== Escherichia coli lysate proteins captured by immobilized de novo protein Resc4 versus an empty Ni-NTA column ==

Resc4 is a designed (de novo) protein with no natural counterpart in any organism. His-tagged Resc4 was purified under denaturing conditions and fixed to a nickel (Ni-NTA) column. A soluble E. coli lysate was then passed over it under native conditions, and the bound proteins were released with urea. A column without Resc4, loaded with the same lysate, shows which proteins stick to the resin itself.

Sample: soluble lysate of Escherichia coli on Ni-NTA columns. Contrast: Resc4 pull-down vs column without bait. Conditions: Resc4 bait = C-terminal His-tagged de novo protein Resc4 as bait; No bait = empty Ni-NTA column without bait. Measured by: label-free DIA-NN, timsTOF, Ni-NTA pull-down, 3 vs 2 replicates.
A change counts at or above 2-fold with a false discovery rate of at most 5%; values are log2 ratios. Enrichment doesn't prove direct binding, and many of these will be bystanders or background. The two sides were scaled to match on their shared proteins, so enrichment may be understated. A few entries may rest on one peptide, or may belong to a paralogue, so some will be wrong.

Of 1113 proteins compared, 415 were enriched.

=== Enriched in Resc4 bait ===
gene_name,protein_id,description,log2_fold_change,same_direction_in
rraB,P0AF90,Regulator of ribonuclease activity B,+8.4,3/3
bepA,P66948,Beta-barrel assembly-enhancing protease,+8.2,3/3
hldD,P67910,ADP-L-glycero-D-manno-heptose-6-epimerase,+8.0,3/3
dps,P0ABT2,DNA protection during starvation protein,+6.6,3/3
proQ,P45577,RNA chaperone ProQ,+6.6,3/3
sbmC,P33012,DNA gyrase inhibitor,+6.3,3/3
rraA,P0A8R0,Regulator of ribonuclease activity A,+6.3,3/3
rnr,P21499,Ribonuclease R,+5.9,3/3
rimM,P0A7X6,Ribosome maturation factor RimM,+5.7,3/3
ycdY,P75915,Chaperone protein YcdY,+5.6,3/3
eutB,P0AEJ6,Ethanolamine ammonia-lyase large subunit,+5.5,3/3
engB,P0A6P7,Probable GTP-binding protein EngB,+5.0,3/3
ihfA,P0A6X7,Integration host factor subunit alpha,+5.0,3/3
lrp,P0ACJ0,Leucine-responsive regulatory protein,+4.8,3/3
yecA,P0AD05,Uncharacterized protein YecA,+4.7,3/3
nagC,P0AF20,DNA-binding transcriptional dual regulator NagC,+4.7,3/3
hslO,P0A6Y5,33 kDa chaperonin,+4.6,3/3
mdoG,P33136,Glucans biosynthesis protein G,+4.6,3/3
ycaO,P75838,Ribosomal protein S12 methylthiotransferase accessory factor YcaO,+4.5,3/3
csrA,P69913,Carbon storage regulator,+4.4,3/3
pcnB,P0ABF1,Poly(A) polymerase I,+4.4,3/3
uspF,P37903,Universal stress protein F,+4.4,3/3
prmB,P39199,Ribosomal protein uL3 glutamine methyltransferase,+4.4,3/3
secB,P0AG86,Protein-export protein SecB,+4.3,3/3
rluC,P0AA39,Ribosomal large subunit pseudouridine synthase C,+4.2,3/3
rplU,P0AG48,Large ribosomal subunit protein bL21,+4.2,3/3
gatA,P69828,PTS system galactitol-specific EIIA component,+4.1,3/3
rplT,P0A7L3,Large ribosomal subunit protein bL20,+3.9,3/3
zapB,P0AF36,Cell division protein ZapB,+3.9,3/3
fadI,P76503,3-ketoacyl-CoA thiolase FadI,+3.9,3/3
rplV,P61175,Large ribosomal subunit protein uL22,+3.8,3/3
rplQ,P0AG44,Large ribosomal subunit protein bL17,+3.8,3/3
argP,P0A8S1,HTH-type transcriptional regulator ArgP,+3.8,3/3
rpsG,P02359,Small ribosomal subunit protein uS7,+3.7,3/3
ftnA,P0A998,Bacterial non-heme ferritin,+3.7,3/3
rplX,P60624,Large ribosomal subunit protein uL24,+3.6,3/3
rpsI,P0A7X3,Small ribosomal subunit protein uS9,+3.6,3/3
melA,P06720,Alpha-galactosidase,+3.5,3/3
zntR,P0ACS5,HTH-type transcriptional regulator ZntR,+3.5,3/3
ygfB,P0A8C4,UPF0149 protein YgfB,+3.4,3/3
fabZ,P0A6Q6,3-hydroxyacyl-[acyl-carrier-protein] dehydratase FabZ,+3.3,3/3
ygaM,P0ADQ7,Uncharacterized protein YgaM,+3.2,3/3
lpxD,P21645,UDP-3-O-(3-hydroxymyristoyl)glucosamine N-acyltransferase,+3.2,3/3
rpsO,P0ADZ4,Small ribosomal subunit protein uS15,+3.2,3/3
deaD,P0A9P6,ATP-dependent RNA helicase DeaD,+3.1,3/3
rplO,P02413,Large ribosomal subunit protein uL15,+3.1,3/3
rplD,P60723,Large ribosomal subunit protein uL4,+3.1,3/3
ssb,P0AGE0,Single-stranded DNA-binding protein,+3.1,3/3
sspB,P0AFZ3,Stringent starvation protein B,+3.1,3/3
pepN,P04825,Aminopeptidase N,+3.1,3/3
rpsP,P0A7T3,Small ribosomal subunit protein bS16,+3.0,3/3
hemB,P0ACB2,Delta-aminolevulinic acid dehydratase,+3.0,3/3
rpoB,P0A8V2,DNA-directed RNA polymerase subunit beta,+3.0,3/3
tnaA,P0A853,Tryptophanase,+3.0,3/3
cra,P0ACP1,Catabolite repressor/activator,+3.0,3/3
malP,P00490,Maltodextrin phosphorylase,+3.0,3/3
argC,P11446,N-acetyl-gamma-glutamyl-phosphate reductase,+2.9,3/3
ppsR,P0A8A4,Phosphoenolpyruvate synthase regulatory protein,+2.9,3/3
rsmC,P39406,Ribosomal RNA small subunit methyltransferase C,+2.9,3/3
rpsF,P02358,Small ribosomal subunit protein bS6,+2.9,3/3
ydhF,P76187,Oxidoreductase YdhF,+2.9,3/3
rimP,P0A8A8,Ribosome maturation factor RimP,+2.9,3/3
nadR,P27278,Trifunctional NAD biosynthesis/regulator protein NadR,+2.9,3/3
hflD,P25746,High frequency lysogenization protein HflD,+2.8,3/3
lpxA,P0A722,Acyl-[acyl-carrier-protein]--UDP-N-acetylglucosamine O-acyltransferase,+2.8,3/3
fklB,P0A9L3,FKBP-type 22 kDa peptidyl-prolyl cis-trans isomerase,+2.8,3/3
rpsR,P0A7T7,Small ribosomal subunit protein bS18,+2.7,3/3
nagD,P0AF24,Ribonucleotide monophosphatase NagD,+2.7,3/3
ecnB,P0ADB7,Entericidin B,+2.7,3/3
ycjG,P51981,L-Ala-D/L-Glu epimerase,+2.6,3/3
fadB,P21177,Fatty acid oxidation complex subunit alpha,+2.6,3/3
rplM,P0AA10,Large ribosomal subunit protein uL13,+2.6,3/3
msrC,P76270,Free methionine-R-sulfoxide reductase,+2.6,3/3
ibaG,P0A9W6,Acid stress protein IbaG,+2.6,3/3
pnp,P05055,Polyribonucleotide nucleotidyltransferase,+2.6,3/3
ymdB,P0A8D6,O-acetyl-ADP-ribose deacetylase,+2.6,3/3
udp,P12758,Uridine phosphorylase,+2.6,3/3
bluF,P75990,Blue light- and temperature-regulated antirepressor BluF,+2.6,3/3
cpxR,P0AE88,Transcriptional regulatory protein CpxR,+2.5,3/3
yecJ,P0AD10,Uncharacterized protein YecJ,+2.5,3/3
fadM,P77712,Long-chain acyl-CoA thioesterase FadM,+2.5,3/3
ygcP,Q46906,Uncharacterized protein YgcP,+2.5,3/3
rpoA,P0A7Z4,DNA-directed RNA polymerase subunit alpha,+2.5,3/3
recA,P0A7G6,Protein RecA,+2.5,3/3
bdcA,P39333,Cyclic-di-GMP-binding biofilm dispersal mediator protein,+2.5,3/3
rpsS,P0A7U3,Small ribosomal subunit protein uS19,+2.4,3/3
rpoN,P24255,RNA polymerase sigma-54 factor,+2.4,3/3
clpA,P0ABH9,ATP-dependent Clp protease ATP-binding subunit ClpA,+2.4,3/3
malK,P68187,Maltose/maltodextrin import ATP-binding protein MalK,+2.4,3/3
fdoH,P0AAJ5,Formate dehydrogenase-O iron-sulfur subunit,+2.4,3/3
gmhA,P63224,Phosphoheptose isomerase,+2.4,3/3
rpsH,P0A7W7,Small ribosomal subunit protein uS8,+2.4,3/3
rpoZ,P0A800,DNA-directed RNA polymerase subunit omega,+2.4,3/3
sufC,P77499,Probable ATP-dependent transporter SufC,+2.3,3/3
cmk,P0A6I0,Cytidylate kinase,+2.3,3/3
rob,P0ACI0,Right origin-binding protein,+2.3,3/3
metK,P0A817,S-adenosylmethionine synthase,+2.3,3/3
rpsT,P0A7U7,Small ribosomal subunit protein bS20,+2.3,3/3
yfiF,P0AGJ5,Uncharacterized tRNA/rRNA methyltransferase YfiF,+2.3,3/3
basR,P30843,Transcriptional regulatory protein BasR,+2.3,3/3
yghW,P64574,Uncharacterized protein YghW,+2.2,3/3
rlmI,P75876,Ribosomal RNA large subunit methyltransferase I,+2.2,3/3
prs,P0A717,Ribose-phosphate pyrophosphokinase,+2.2,3/3
ykgG,P77433,Uncharacterized protein YkgG,+2.2,3/3
rpsA,P0AG67,Small ribosomal subunit protein bS1,+2.2,3/3
astB,P76216,N-succinylarginine dihydrolase,+2.2,3/3
diaA,P66817,DnaA initiator-associating protein DiaA,+2.2,3/3
degQ,P39099,Periplasmic pH-dependent serine endoprotease DegQ,+2.1,3/3
nudE,P45799,ADP compounds hydrolase NudE,+2.1,3/3
ycfH,P0AFQ7,Uncharacterized metal-dependent hydrolase YcfH,+2.1,3/3
rluF,P32684,Dual-specificity RNA pseudouridine synthase RluF,+2.1,3/3
pyrF,P08244,Orotidine 5'-phosphate decarboxylase,+2.1,3/3
rplW,P0ADZ0,Large ribosomal subunit protein uL23,+2.1,3/3
yqeF,Q46939,Probable acetyl-CoA acetyltransferase,+2.1,3/3
rstA,P52108,Transcriptional regulatory protein RstA,+2.1,3/3
gatZ,P0C8J8,"D-tagatose-1,6-bisphosphate aldolase subunit GatZ",+2.0,3/3
rplI,P0A7R1,Large ribosomal subunit protein bL9,+2.0,3/3
recR,P0A7H6,Recombination protein RecR,+2.0,3/3
yhbW,P0ADV5,Luciferase-like monooxygenase,+2.0,3/3
ubiE,P0A887,Ubiquinone/menaquinone biosynthesis C-methyltransferase UbiE,+2.0,3/3
dnaA,P03004,Chromosomal replication initiator protein DnaA,+2.0,3/3
rpsD,P0A7V8,Small ribosomal subunit protein uS4,+1.9,3/3
acpP,P0A6A8,Acyl carrier protein,+1.9,3/3
grpE,P09372,Protein GrpE,+1.9,3/3
rng,P0A9J0,Ribonuclease G,+1.9,3/3
thrC,P00934,Threonine synthase,+1.9,3/3
yacC,P0AA95,Uncharacterized protein YacC,+1.9,3/3
cysN,P23845,Sulfate adenylyltransferase subunit 1,+1.8,3/3
rpsM,P0A7S9,Small ribosomal subunit protein uS13,+1.8,3/3
yciZ,A5A614,UPF0509 protein YciZ,+1.8,3/3
argB,P0A6C8,Acetylglutamate kinase,+1.8,3/3
fabR,P0ACU5,HTH-type transcriptional repressor FabR,+1.8,3/3
mtnN,P0AF12,5'-methylthioadenosine/S-adenosylhomocysteine nucleosidase,+1.8,3/3
cysH,P17854,Phosphoadenosine 5'-phosphosulfate reductase,+1.8,3/3
rluB,P37765,Ribosomal large subunit pseudouridine synthase B,+1.8,3/3
ndk,P0A763,Nucleoside diphosphate kinase,+1.8,3/3
rpsN,P0AG59,Small ribosomal subunit protein uS14,+1.8,3/3
ucpA,P37440,Oxidoreductase UcpA,+1.8,3/3
rpsB,P0A7V0,Small ribosomal subunit protein uS2,+1.8,3/3
fdhE,P13024,Protein FdhE,+1.7,3/3
speA,P21170,Biosynthetic arginine decarboxylase,+1.7,3/3
ubiK,Q46868,Ubiquinone biosynthesis accessory factor UbiK,+1.7,3/3
fbp,P0A993,"Fructose-1,6-bisphosphatase class 1",+1.7,3/3
rplN,P0ADY3,Large ribosomal subunit protein uL14,+1.7,3/3
dacB,P24228,D-alanyl-D-alanine carboxypeptidase DacB,+1.7,3/3
rssA,P0AFR0,NTE family protein RssA,+1.7,3/3
ydfG,P39831,NADP-dependent 3-hydroxy acid dehydrogenase YdfG,+1.7,3/3
asd,P0A9Q9,Aspartate-semialdehyde dehydrogenase,+1.7,3/3
crp,P0ACJ8,DNA-binding transcriptional dual regulator CRP,+1.7,3/3
fre,P0AEN1,NAD(P)H-flavin reductase,+1.6,3/3
clpS,P0A8Q6,ATP-dependent Clp protease adapter protein ClpS,+1.6,3/3
alaA,P0A959,Glutamate-pyruvate aminotransferase AlaA,+1.6,3/3
secA,P10408,Protein translocase subunit SecA,+1.6,3/3
xdhC,Q46801,Putative xanthine dehydrogenase iron-sulfur-binding subunit XdhC,+1.6,3/3
ybhK,P75767,Putative gluconeogenesis factor,+1.6,3/3
mutL,P23367,DNA mismatch repair protein MutL,+1.6,3/3
clpP,P0A6G7,ATP-dependent Clp protease proteolytic subunit,+1.6,3/3
yihI,P0A8H6,Der GTPase-activating protein YihI,+1.5,3/3
clpB,P63284,Chaperone protein ClpB,+1.5,3/3
rnt,P30014,Ribonuclease T,+1.5,3/3
yhaM,P42626,UPF0597 protein YhaM,+1.5,3/3
nusA,P0AFF6,Transcription termination/antitermination protein NusA,+1.5,3/3
puuR,P0A9U6,HTH-type transcriptional regulator PuuR,+1.5,3/3
lpdA,P0A9P0,Dihydrolipoyl dehydrogenase,+1.5,3/3
oppF,P77737,Oligopeptide transport ATP-binding protein OppF,+1.4,3/3
ybjQ,P0A8C1,UPF0145 protein YbjQ,+1.4,3/3
surE,P0A840,5'/3'-nucleotidase SurE,+1.4,3/3
yhaJ,P67660,Probable HTH-type transcriptional regulator YhaJ,+1.4,3/3
hupB,P0ACF4,DNA-binding protein HU-beta,+1.4,3/3
rimJ,P0A948,[Ribosomal protein uS5]-alanine N-acetyltransferase,+1.4,3/3
ompF,P02931,Outer membrane porin F,+1.4,3/3
glrR,P0AFU4,Transcriptional regulatory protein GlrR,+1.4,3/3
nusB,P0A780,Transcription antitermination protein NusB,+1.4,3/3
eno,P0A6P9,Enolase,+1.4,3/3
rplR,P0C018,Large ribosomal subunit protein uL18,+1.3,3/3
menB,P0ABU0,"1,4-dihydroxy-2-naphthoyl-CoA synthase",+1.3,3/3
putA,P09546,Bifunctional protein PutA,+1.3,3/3
ybeD,P0A8J4,UPF0250 protein YbeD,+1.3,3/3
prc,P23865,Tail-specific protease,+1.3,3/3
infC,P0A707,Translation initiation factor IF-3,+1.2,3/3
rplE,P62399,Large ribosomal subunit protein uL5,+1.2,3/3
ybiB,P30177,Uncharacterized protein YbiB,+1.2,3/3
rpsJ,P0A7R5,Small ribosomal subunit protein uS10,+1.1,3/3
glpK,P0A6F3,Glycerol kinase,+1.1,3/3
ffh,P0AGD7,Signal recognition particle protein,+1.1,3/3
ibpA,P0C054,Small heat shock protein IbpA,+1.1,3/3

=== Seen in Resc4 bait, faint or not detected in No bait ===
gene,accession,description,replicates_detected
ypeA,P76539,Acetyltransferase YpeA,3/3
ybjN,P0AAY6,Uncharacterized protein YbjN,3/3
ydiH,P64476,Uncharacterized protein YdiH,3/3
cspD,P0A968,Cold shock-like protein CspD,3/3
rna,P21338,Ribonuclease I,3/3
roxA,P27431,Ribosomal protein uL16 3-hydroxylase,3/3
rsmB,P36929,Ribosomal RNA small subunit methyltransferase B,3/3
phoU,P0A9K7,Phosphate-specific transport system accessory protein PhoU,3/3
ihfB,P0A6Y1,Integration host factor subunit beta,3/3
ycbB,P22525,"Probable L,D-transpeptidase YcbB",3/3
smg,P0A828,Protein Smg,3/3
ycgB,P29013,Uncharacterized protein YcgB,3/3
bssS,P0AB33,Biofilm regulator BssS,3/3
yehS,P33355,Uncharacterized protein YehS,3/3
astC,P77581,Succinylornithine transaminase,3/3
tgt,P0A847,Queuine tRNA-ribosyltransferase,3/3
corC,P0AE78,Magnesium and cobalt efflux protein CorC,3/3
mazG,P0AEY3,Nucleoside triphosphate pyrophosphohydrolase,3/3
rlmL,P75864,Ribosomal RNA large subunit methyltransferase K/L,3/3
yibA,P0ADK6,Protein YibA,3/3
fic,P20605,Probable protein adenylyltransferase Fic,3/3
aidB,P33224,Putative acyl-CoA dehydrogenase AidB,3/3
mhpR,P77569,DNA-binding transcriptional activator MhpR,3/3
gmhB,P63228,"D-glycero-beta-D-manno-heptose-1,7-bisphosphate 7-phosphatase",3/3
rmf,P0AFW2,Ribosome modulation factor,3/3
metN,P30750,Methionine import ATP-binding protein MetN,3/3
rsfS,P0AAT6,Ribosomal silencing factor RsfS,3/3
ybcJ,P0AAS7,Putative RNA-binding protein YbcJ,3/3
dgoR,P31460,Galactonate operon transcriptional repressor,3/3
spy,P77754,Periplasmic chaperone Spy,3/3
ampH,P0AD70,D-alanyl-D-alanine-carboxypeptidase/endopeptidase AmpH,3/3
rlmE,P0C0R7,Ribosomal RNA large subunit methyltransferase E,3/3
glsA1,P77454,Glutaminase 1,3/3
ybeL,P0AAT9,Uncharacterized protein YbeL,3/3
puuD,P76038,Gamma-glutamyl-gamma-aminobutyrate hydrolase PuuD,3/3
osmY,P0AFH8,Osmotically-inducible protein Y,3/3
hda,P69931,DnaA regulatory inactivator Hda,3/3
nanR,P0A8W0,HTH-type transcriptional repressor NanR,3/3
ygfM,P64557,Uncharacterized protein YgfM,3/3
yfcF,P77544,Glutathione S-transferase YfcF,3/3
cutA,P69488,Divalent-cation tolerance protein CutA,3/3
dapF,P0A6K1,Diaminopimelate epimerase,3/3
bolA,P0ABE2,DNA-binding transcriptional regulator BolA,3/3
yihL,P0ACM9,Uncharacterized HTH-type transcriptional regulator YihL,3/3
yfeS,P78271,Uncharacterized protein YfeS,3/3
glnL,P0AFB5,Sensory histidine kinase/phosphatase NtrB,3/3
blc,P0A901,Outer membrane lipoprotein Blc,3/3
ygbI,P52598,Uncharacterized HTH-type transcriptional regulator YgbI,3/3
rssB,P0AEV1,Regulator of RpoS,3/3
truC,P0AA41,tRNA pseudouridine synthase C,3/3
preT,P76440,NAD-dependent dihydropyrimidine dehydrogenase subunit PreT,3/3
speE,P09158,Polyamine aminopropyltransferase,3/3
gnsA,P0AC92,Protein GnsA,3/3
hdfR,P0A8R9,HTH-type transcriptional regulator HdfR,3/3
gloC,P75849,Hydroxyacylglutathione hydrolase GloC,3/3
yahK,P75691,Aldehyde reductase YahK,3/3
mglA,P0AAG8,Galactose/methyl galactoside import ATP-binding protein MglA,3/3
paoB,P77324,Aldehyde oxidoreductase FAD-binding subunit PaoB,3/3
pepD,P15288,Cytosol non-specific dipeptidase,3/3
rsgA,P39286,Small ribosomal subunit biogenesis GTPase RsgA,3/3
add,P22333,Adenosine deaminase,3/3
ycaC,P21367,Probable hydrolase YcaC,3/3
tcdA,Q46927,tRNA threonylcarbamoyladenosine dehydratase,3/3
rppH,P0A776,RNA pyrophosphohydrolase,3/3
trmA,P23003,tRNA/tmRNA (uracil-C(5))-methyltransferase,3/3
ycfP,P0A8E1,UPF0227 protein YcfP,3/3
narY,P19318,Respiratory nitrate reductase 2 beta chain,3/3
cueR,P0A9G4,HTH-type transcriptional regulator CueR,3/3
YHIN_ECOLI,YHIN_ECOLI,,3/3
fadD,P69451,Long-chain-fatty-acid--CoA ligase,3/3
greB,P30128,Transcription elongation factor GreB,3/3
acnA,P25516,Aconitate hydratase A,3/3
pssA,P23830,CDP-diacylglycerol--serine O-phosphatidyltransferase PssA,3/3
yjdI,P0AF59,Uncharacterized protein YjdI,3/3
rluE,P75966,Ribosomal large subunit pseudouridine synthase E,3/3
astA,P0AE37,Arginine N-succinyltransferase,3/3
recX,P33596,Regulatory protein RecX,3/3
yraR,P45469,Putative NAD(P)-binding protein YraR,3/3
pinQ,P77170,Serine recombinase PinQ,3/3
ydhQ,P77552,Protein YdhQ,3/3
mntR,P0A9F1,Transcriptional regulator MntR,3/3
dosC,P0AA89,Diguanylate cyclase DosC,3/3
mtfA,P76346,Mlc titration factor A,3/3
fruK,P0AEW9,1-phosphofructokinase,3/3
yciN,P0AB61,Protein YciN,3/3
rpnB,P77768,Recombination-promoting nuclease RpnB,3/3
dut,P06968,Deoxyuridine 5'-triphosphate nucleotidohydrolase,3/3
ydiO,P0A9U8,Probable acyl-CoA dehydrogenase YdiO,3/3
pspF,P37344,Psp operon transcriptional activator,3/3
yniA,P77739,Probable ketoamine kinase YniA,3/3
hybC,P0ACE0,Hydrogenase-2 large chain,3/3
cecR,P0ACU0,HTH-type transcriptional dual regulator CecR,3/3
msrB,P0A746,Peptide methionine sulfoxide reductase MsrB,3/3
gstB,P0ACA7,Glutathione S-transferase GstB,3/3
aldB,P37685,Aldehyde dehydrogenase B,3/3
prkB,P0AEX5,Probable phosphoribulokinase,3/3
phoH,P0A9K1,Protein PhoH,3/3
pstB,P0AAH0,Phosphate import ATP-binding protein PstB,3/3
mnaT,P76112,L-amino acid N-acyltransferase MnaT,3/3
talA,P0A867,Transaldolase A,3/3
aroM,P0AE28,Protein AroM,3/3
ykgE,P77252,Uncharacterized protein YkgE,3/3
pmrD,P37590,Signal transduction protein PmrD,3/3
elaA,P0AEH3,Protein ElaA,3/3
bfr,P0ABD3,Bacterioferritin,3/3
yciT,P76034,Uncharacterized HTH-type transcriptional regulator YciT,3/3
agaR,P0ACK2,Putative aga operon transcriptional repressor,3/3
fldA,P61949,Flavodoxin 1,3/3
cmoA,P76290,Carboxy-S-adenosyl-L-methionine synthase,3/3
yhbS,P63417,Uncharacterized N-acetyltransferase YhbS,3/3
yohF,P33368,Uncharacterized oxidoreductase YohF,3/3
pliG,P76002,Inhibitor of g-type lysozyme,3/3
frlB,P0AC00,Fructoselysine 6-phosphate deglycase,3/3
ygfK,Q46811,Putative oxidoreductase YgfK,3/3
gabT,P22256,4-aminobutyrate aminotransferase GabT,3/3
mqsA,Q46864,Antitoxin MqsA,3/3
glaR,P37338,HTH-type transcriptional repressor GlaR,3/3
uspE,P0AAC0,Universal stress protein E,3/3
yqhD,Q46856,NADPH-dependent aldehyde reductase YqhD,3/3
queC,P77756,7-cyano-7-deazaguanine synthase,3/3
ybfG,P37003,Putative uncharacterized protein YbfG,3/3
fadR,P0A8V6,Fatty acid metabolism regulator protein,3/3
yiiE,P0ADQ5,Uncharacterized protein YiiE,3/3
slmA,P0C093,Nucleoid occlusion factor SlmA,3/3
lpxB,P10441,Lipid-A-disaccharide synthase,3/3
rnd,P09155,Ribonuclease D,3/3
curA,P76113,NADPH-dependent curcumin reductase,3/3
csiE,P54901,Stationary phase-inducible protein CsiE,3/3
ybgC,P0A8Z3,Acyl-CoA thioester hydrolase YbgC,3/3
kbl,P0AB77,2-amino-3-ketobutyrate coenzyme A ligase,3/3
eutC,P19636,Ethanolamine ammonia-lyase small subunit,3/3
epd,P0A9B6,D-erythrose-4-phosphate dehydrogenase,3/3
dmlA,P76251,D-malate dehydrogenase [decarboxylating],3/3
ulaR,P0A9W0,HTH-type transcriptional regulator UlaR,3/3
ydcY,P64455,Uncharacterized protein YdcY,3/3
hexR,P46118,HTH-type transcriptional regulator HexR,3/3
yibT,Q2M7R5,Uncharacterized protein YibT,3/3
ppiA,P0AFL3,Peptidyl-prolyl cis-trans isomerase A,3/3
cdaR,P37047,Carbohydrate diacid regulator,3/3
glgC,P0A6V1,Glucose-1-phosphate adenylyltransferase,3/3
preA,P25889,NAD-dependent dihydropyrimidine dehydrogenase subunit PreA,3/3
sra,P68191,Stationary-phase-induced ribosome-associated protein,3/3
thpR,P37025,"RNA 2',3'-cyclic phosphodiesterase",3/3
ykgA,P77601,Putative HTH-type transcriptional regulator YkgA,3/3
xylA,P00944,Xylose isomerase,3/3
sufB,P77522,Iron-sulfur cluster assembly protein SufB,3/3
copA,Q59385,Copper-exporting P-type ATPase,3/3
uspG,P39177,Universal stress protein UP12,3/3
gcvA,P0A9F6,Glycine cleavage system transcriptional activator,3/3
abgA,P77357,p-aminobenzoyl-glutamate hydrolase subunit A,3/3
prmC,P0ACC1,Release factor glutamine methyltransferase,3/3
fadA,P21151,3-ketoacyl-CoA thiolase FadA,3/3
rof,P0AFW8,Protein rof,3/3
ogt,P0AFH0,Methylated-DNA--protein-cysteine methyltransferase,3/3
yfgJ,P76575,Uncharacterized protein YfgJ,3/3
ygiN,P0ADU2,Probable quinol monooxygenase YgiN,3/3
mutH,P06722,DNA mismatch repair protein MutH,3/3
csdA,Q46925,Cysteine desulfurase CsdA,3/3
mcbR,P76114,HTH-type transcriptional regulator McbR,3/3
zapD,P36680,Cell division protein ZapD,3/3
anmK,P77570,Anhydro-N-acetylmuramic acid kinase,3/3
cysQ,P22255,"3'(2'),5'-bisphosphate nucleotidase CysQ",3/3
hcxA,P45579,Hydroxycarboxylate dehydrogenase A,3/3
gpr,Q46851,L-glyceraldehyde 3-phosphate reductase,3/3
tdk,P23331,Thymidine kinase,3/3
wrbA,P0A8G6,NAD(P)H dehydrogenase (quinone),3/3
ruvC,P0A814,Crossover junction endodeoxyribonuclease RuvC,3/3
holB,P28631,DNA polymerase III subunit delta',3/3
malF,P02916,Maltose/maltodextrin transport system permease protein MalF,3/3
hyaA,P69739,Hydrogenase-1 small chain,3/3
ybjP,P75818,Uncharacterized lipoprotein YbjP,3/3
hemD,P09126,Uroporphyrinogen-III synthase,3/3
hofB,P36645,Protein transport protein HofB homolog,3/3
ycgM,P76004,Oxaloacetate tautomerase YcgM,3/3
waaF,P37692,Lipopolysaccharide heptosyltransferase 2,3/3
sulA,P0AFZ5,Cell division inhibitor SulA,3/3
melB,P02921,Melibiose permease,3/3
manY,P69801,PTS system mannose-specific EIIC component,3/3
glxK,P77364,Glycerate 3-kinase,3/3
malT,P06993,HTH-type transcriptional regulator MalT,3/3
rimK,P0C0U4,Ribosomal protein bS6--L-glutamate ligase,3/3
gsiA,P75796,Glutathione import ATP-binding protein GsiA,3/3
glgB,P07762,"1,4-alpha-glucan branching enzyme GlgB",3/3
flhE,P76297,Flagellar protein FlhE,3/3
oxc,P0AFI0,Oxalyl-CoA decarboxylase,3/3
lysU,P0A8N5,"Lysine--tRNA ligase, heat inducible",3/3
yqeA,Q46807,Carbamate kinase-like protein YqeA,3/3
ydcF,P34209,Protein YdcF,3/3
mug,P0A9H1,G/U mismatch-specific DNA glycosylase,3/3
gatY,P0C8J6,"D-tagatose-1,6-bisphosphate aldolase subunit GatY",3/3
yjaG,P32680,Uncharacterized protein YjaG,3/3
trmL,P0AGJ7,tRNA (cytidine(34)-2'-O)-methyltransferase,3/3
rapZ,P0A894,RNase adapter protein RapZ,3/3
ydcT,P77795,Uncharacterized ABC transporter ATP-binding protein YdcT,3/3
mpaA,P0ACV6,Murein peptide amidase A,3/3
ycbJ,P0AB03,Uncharacterized protein YcbJ,3/3
hrpB,P37024,ATP-dependent RNA helicase HrpB,3/3
srlD,P05707,Sorbitol-6-phosphate 2-dehydrogenase,3/3
asnA,P00963,Aspartate--ammonia ligase,3/3
patZ,P76594,Peptidyl-lysine N-acetyltransferase PatZ,3/3
pflA,P0A9N4,Pyruvate formate-lyase 1-activating enzyme,3/3
yjiA,P24203,Zinc chaperone YjiA,3/3
yjgR,P39342,Uncharacterized protein YjgR,3/3
can,P61517,Carbonic anhydrase 2,3/3
pabA,P00903,Aminodeoxychorismate synthase component 2,3/3
sxy,P75869,Protein Sxy,3/3
treF,P62601,Cytoplasmic trehalase,3/3
ynfG,P0AAJ1,Probable anaerobic dimethyl sulfoxide reductase chain YnfG,3/3
pckA,P22259,Phosphoenolpyruvate carboxykinase (ATP),3/3
epmA,P0A8N7,Elongation factor P--(R)-beta-lysine ligase,3/3
ydjI,P77704,Uncharacterized protein YdjI,3/3
slp,P37194,Outer membrane protein Slp,3/3
asnC,P0ACI6,Regulatory protein AsnC,3/3
rlmM,P0ADR6,Ribosomal RNA large subunit methyltransferase M,3/3
mcrB,P15005,Type IV methyl-directed restriction enzyme EcoKMcrB subunit,3/3
fadJ,P77399,Fatty acid oxidation complex subunit alpha,3/3
ytfB,P39310,Cell division protein YtfB,3/3
yhhX,P46853,Uncharacterized oxidoreductase YhhX,3/3
yiaC,P37664,Peptidyl-lysine N-acetyltransferase YiaC,3/3
paoC,P77489,Aldehyde oxidoreductase molybdenum-binding subunit PaoC,3/3
qseB,P52076,Transcriptional regulatory protein QseB,3/3
tomB,P0AAR0,Hha toxicity modulator TomB,3/3
ynhG,P76193,"Probable L,D-transpeptidase YnhG",3/3
ykgF,P77536,Uncharacterized electron transport protein YkgF,3/3
yphH,P76586,Uncharacterized protein YphH,3/3
narZ,P19319,Respiratory nitrate reductase 2 alpha chain,3/3
ybdK,P77213,Putative glutamate--cysteine ligase 2,3/3
nanE,P0A761,Putative N-acetylmannosamine-6-phosphate 2-epimerase,3/3
cydB,P0ABK2,Cytochrome bd-I ubiquinol oxidase subunit 2,3/3

Many of the most enriched proteins bind RNA or DNA. They include the RNA-binding proteins ProQ and CsrA, ribonuclease R, poly(A) polymerase, IHF and several ribosomal proteins, so some captures may be bridged by nucleic acid rather than being direct contacts. Because a whole lysate was used, any of these interactions may be indirect.